# FUOM Fucose mutarotase, Homo sapiens

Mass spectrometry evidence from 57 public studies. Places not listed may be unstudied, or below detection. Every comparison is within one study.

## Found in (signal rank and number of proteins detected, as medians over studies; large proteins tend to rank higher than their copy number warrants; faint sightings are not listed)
• hepatocytes | #1000 of 4100 (7 studies, 590 to 3100)
• jejunal mucosa | #1600 of 6400 (1 study)
• jejunal enterocytes | #1600 of 6200 (1 study)
• liver | #1500 of 4700 (15 studies, middle half 1100 to 2100)
• parietal cortex | #1400 of 3700 (1 study)
• hepatocyte spheroids | #1300 of 3200 (3 studies, 1100 to 1700)
• frontal cortex | #1700 of 3700 (1 study)
• occipital cortex | #1800 of 3800 (1 study)
• cerebellum | #1800 of 3900 (1 study)
• temporal lobe | #2000 of 3800 (1 study)
• germinal vesicle oocytes | #2800 of 6000 (1 study)
• jejunal enteroids | #3000 of 6700 (1 study)
• iPSC-derived macrophages | #3600 of 9100 (1 study)
• intestinal epithelial cell monolayers | #2900 of 5500 (1 study)
• intestinal organoid monolayers (Homo sapiens with microbial community) | #3100 of 6300 (1 study)
• primary hepatocytes | #3000 of 5400 (2 studies, 2400 to 3600)
• kidney cortex | #3300 of 6200 (1 study)
• kidney tubulointerstitium | #3500 of 6800 (1 study)
• kidney | #2700 of 3900 (1 study)
• intestinal organoid monolayers | #3600 of 6300 (1 study)
• HMC3 cells | #4200 of 8200 (1 study)
• THP-1 cells | #3600 of 5900 (1 study)
• colon organoids | #4000 of 6800 (1 study)
• renal proximal tubular epithelial cells (Homo sapiens with BK polyomavirus) | #4300 of 7500 (1 study)
• Caco-2 cells | #3600 of 5200 (1 study)
• renal proximal tubular epithelial cells | #4400 of 7500 (1 study)
• HepG2 cells | #4700 of 8200 (1 study)
• QBI-293 cells | #4800 of 7000 (1 study)
• OPM-2 cells | #5500 of 8100 (1 study)
• lentoid bodies | #5900 of 8700 (1 study)
• LNCaP cells | #6100 of 8800 (1 study)

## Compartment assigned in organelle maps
• cytosol | HEK293 cells

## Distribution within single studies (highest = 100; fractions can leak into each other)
• HCC1569 cells 100, HCC1937 cells 57, HCC70 cells 36, LCC2 cells 28, down to HCC1954 cells 12
• HCC1937 cells 100, MDA-MB-453 cells 32, HCC2157 cells 30, HCC1599 cells 14, down to MDA-MB-468 cells 10
• KOPN-8 cells 100, Kasumi-2 cells 79, TALL-104 cells 72, Jurkat cells 55, down to COG-LL-394h cells 5

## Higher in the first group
• interferon gamma vs untreated — cultured human cardiac endothelial cells — quantified only in Cardiac IFNγ (n=3)
• chronic heat stress 39 °C for 4 days vs 37 °C, Hsp90α knockout — human HEK293T cells — 2.3x (n=3)
• chronic heat stress 39 °C for 4 days vs 37 °C, Hsp90β knockout — human HEK293T cells — 3.2x (n=3)
• PNPLA3-I148M vs wild-type PNPLA3 — human Hep3B hepatoma cells with endogenous PNPLA3 (HiBiT-tagged) — 1.8x (n=8)
• DMAG-17 (3 days) vs untreated — proliferative early-passage human IMR90 lung fibroblasts — 1.5x (n=3)
• iPSC 201B7 vs parental dermal fibroblasts — human induced pluripotent stem cells 201B7 vs human dermal fibroblasts HDF1388 in culture — 1.6x (n=3)
• day 17 of differentiation vs day 0 iPSCs — human Ff-I01 iPSCs differentiated into hepatocyte-like cells in 2D culture — 3.1x (n=2)
• day 21 of differentiation vs day 0 iPSCs — human Ff-I01 iPSCs differentiated into hepatocyte-like cells in 2D culture — 6.7x (n=3)
• basal-out suspension culture vs Matrigel culture, both in differentiation medium for 6 days — human jejunal enteroids derived from adult stem cells — 2.3x (n=4)
• apical-out suspension culture vs Matrigel culture, both in differentiation medium for 6 days — human jejunal enteroids derived from adult stem cells — 2.2x (n=4)

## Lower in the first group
• chronic heat stress 39 °C for 1 day vs 37 °C, wild type — human HEK293T cells — 1.8x (n=3)
• MG132 vs DMSO in complete medium — human HEK293T cells — 2.3x (n=4)
• MLN4924 vs DMSO in complete medium — human HEK293T cells — 2.1x (n=4)
• MG132 vs DMSO in cysteine-free medium — human HEK293T cells — 2.1x (n=4)
• MLN4924 vs DMSO in cysteine-free medium — human HEK293T cells — 1.6x (n=4)
• narciclasine (24 h) vs DMSO — human HMC3 microglial cells — 2.5x (n=3)
• Torin2 (24 h) vs DMSO — human HMC3 microglial cells — 3.7x (n=3)
• day 6 vs day 0 of neuronal differentiation — H9 human embryonic stem cells differentiating into induced neurons by NGN2 induction — 1.6x (n=2)
• day 8 vs day 0 of neuronal differentiation — H9 human embryonic stem cells differentiating into induced neurons by NGN2 induction — 2.6x (n=2)
• day 10 vs day 0 of neuronal differentiation — H9 human embryonic stem cells differentiating into induced neurons by NGN2 induction — 3.2x (n=2)
• day 12 vs day 0 of neuronal differentiation — H9 human embryonic stem cells differentiating into induced neurons by NGN2 induction — 3.6x (n=2)
• hepatocellular carcinoma tumor vs adjacent non-tumor tissue — liver tissue from patients with hepatocellular carcinoma — 3.7x (n=124)
• hepatocellular carcinoma tumor vs matched adjacent non-tumor tissue — liver tissue of hepatocellular carcinoma patients — 2.5x (n=8)
• lymphocyte-rich hepatocellular carcinoma vs adjacent normal tissue — formalin-fixed paraffin-embedded liver tissue from patients with hepatocellular carcinoma — 2.4x (n=13)
• NASH vs healthy liver — liver biopsies from adults — 2.7x (n=4)
• 12 h after enzymatic dissociation vs undissociated monolayer — human induced pluripotent stem cell-derived retinal pigment epithelium monolayers — 1.4x (n=3)
• 48 h after enzymatic dissociation vs undissociated monolayer — human induced pluripotent stem cell-derived retinal pigment epithelium monolayers — 1.4x (n=3)

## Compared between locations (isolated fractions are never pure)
• hepatic stellate cells vs hepatocytes — Homo sapiens — quantified only in Hepatocytes (n=3)
• liver sinusoidal endothelial cells vs hepatocytes — Homo sapiens — quantified only in Hepatocytes (n=3)